Sus scrofa POLR1A (DNA-directed RNA polymerase subunit)

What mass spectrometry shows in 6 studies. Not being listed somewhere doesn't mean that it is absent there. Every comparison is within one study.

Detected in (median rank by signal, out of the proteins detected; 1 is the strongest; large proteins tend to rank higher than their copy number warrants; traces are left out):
- left atrium | rank 2500 of 5200 (1 study)
- right ventricle | rank 2600 of 5000 (1 study)
- granulosa cells | rank 2100 of 3100 (1 study)
- right atrium | rank 2700 of 5200 (1 study)
- pancreatic ductal organoids | rank 3700 of 8300 (1 study)
- pancreas | rank 3800 of 6500 (2 studies, 2800 to 4800)
- lung | rank 4100 of 6100 (1 study)